**Rattus norvegicus Faah Fatty-acid amide hydrolase 1**

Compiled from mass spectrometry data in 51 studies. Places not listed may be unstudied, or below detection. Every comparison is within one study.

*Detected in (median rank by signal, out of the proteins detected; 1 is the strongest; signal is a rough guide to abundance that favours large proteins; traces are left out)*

  muscle | rank 250 of 1400 (1 study)
  INS-1E cells | rank 890 of 6300 (2 studies, 820 to 960)
  liver | rank 630 of 3000 (14 studies, middle half 450 to 760)
  primary hepatocytes | rank 690 of 2200 (1 study)
  spermatocytes | rank 1100 of 4300 (1 study)
  spermatids | rank 1200 of 4200 (1 study)
  INS-1 832/13 cells | rank 1100 of 3200 (1 study)
  INS-1 cells | rank 1400 of 5000 (1 study)
  hippocampus | rank 1900 of 5200 (6 studies, 1200 to 3000)
  lateral septum | rank 1800 of 3800 (1 study)
  frontal cortex | rank 2200 of 5800 (2 studies, 1300 to 3100)
  kidney tubules | rank 2400 of 5900 (1 study)
  neocortex | rank 1800 of 3300 (1 study)
  brain | rank 1800 of 3300 (7 studies, 1500 to 4700)
  medial prefrontal cortex | rank 2300 of 4500 (1 study)
  testis | rank 2600 of 5600 (1 study)
  neurointermediate lobe of pituitary | rank 3400 of 7400 (2 studies, 3300 to 3500)
  medial amygdala | rank 2700 of 4500 (1 study)
  cerebral cortex | rank 2600 of 3900 (1 study)
  submandibular gland | rank 3000 of 4700 (1 study)
  glomerulus | rank 3500 of 6200 (1 study)
  cultured neuronal cells | rank 3700 of 6300 (1 study)
  spinal cord | rank 4100 of 6200 (3 studies, 2400 to 4100)

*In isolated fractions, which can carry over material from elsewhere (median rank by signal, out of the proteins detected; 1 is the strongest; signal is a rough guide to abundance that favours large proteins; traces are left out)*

  liver, microsomes | rank 310 of 5400 (1 study)
  INS-1E cells, membranes | rank 420 of 9300 (1 study)
  cultured neurons, membranes | rank 500 of 2300 (1 study)
  brain, synaptic vesicles | rank 700 of 3200 (1 study)
  frontal cortex, synaptosomes | rank 1000 of 6700 (1 study)
  hippocampus, synaptoneurosomes | rank 930 of 3800 (1 study)
  INS-1E cells, nucleus | rank 1600 of 9300 (1 study)

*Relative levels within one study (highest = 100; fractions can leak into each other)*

  liver 100, brain 21, testis 11, lung 6, down to kidney 4
  fractions of INS-1E cells: membranes 100, whole 43, nucleus 24, cytoplasm 1

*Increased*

  membrane-enriched fraction of rat L6 myoblast cell line differentiated into myotubes; 1 day of differentiation vs undifferentiated myoblasts: 1.3-fold (n=3)
  membrane-enriched fraction of rat L6 myoblast cell line differentiated into myotubes; 3 days of differentiation vs undifferentiated myoblasts: 1.6-fold (n=3)
  membrane-enriched fraction of rat L6 myoblast cell line differentiated into myotubes; 7-day myotubes vs undifferentiated myoblasts: 2.7-fold (n=3)
  rat primary oligodendrocyte precursor cells differentiated into oligodendrocytes in culture for 72 h after siRNA electroporation; Fbxw7 siRNA knockdown vs non-targeting control siRNA: 1.4-fold (n=5)

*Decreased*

  liver of adult female Wistar rats; pregnancy (day 18 of gestation) vs non-pregnant: 1.6-fold (n=7)

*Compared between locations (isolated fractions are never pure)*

  Rattus norvegicus; brain vs liver: 3.4-fold lower (n=3)
  Rattus norvegicus INS-1E cells; cytoplasm vs total lysate: 60-fold lower (n=3)
  Rattus norvegicus INS-1E cells; membrane fraction vs total lysate: 1.8-fold higher (n=3)
  Rattus norvegicus INS-1E cells; nucleus vs total lysate: 1.8-fold lower (n=3)
  Rattus norvegicus; tubules vs glomeruli, after ex vivo perifusion: 2.9-fold higher (n=3)
  Rattus norvegicus; liver vs brain: 4.5-fold higher (n=8, technical repeats)
  Rattus norvegicus; skeletal muscle vs liver, both fresh frozen: 3.3-fold higher (n=4)
  Rattus norvegicus; testis vs liver, both fresh frozen: 6.1-fold lower (n=4)
  Rattus norvegicus; testis vs kidney: 2-fold higher (n=4)
  Rattus norvegicus; testis vs liver: 3.6-fold lower (n=3)